**H2-Q6 – Class Ib MHC antigen Qa-2, Mus musculus [P79568]**

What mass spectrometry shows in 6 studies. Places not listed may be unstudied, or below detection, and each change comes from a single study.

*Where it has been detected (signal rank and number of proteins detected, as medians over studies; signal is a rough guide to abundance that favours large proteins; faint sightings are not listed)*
* glomeruli  no. 570 of 9700 (1 study)
* liver sinusoidal endothelial cells  no. 2700 of 6500 (1 study)
* colon  no. 3000 of 7500 (1 study)

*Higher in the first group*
* Ba-EVs (periodontitis model) vs control EVs, in extracellular vesicles from mouse macrophage cultures: 4.9× (n=3)

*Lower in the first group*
* TLR9 ligand added vs none, in wild-type B cells stimulated with anti-IgM and anti-CD40, in splenic CD23+ B cells from mice, purified and stimulated in vitro: 1.4× (n=4)
* CD3/CD28 activation for 48 h vs non-stimulated, empty vector, in primary CD4+ T cells from mice transduced with an empty vector: 1.8× (n=4)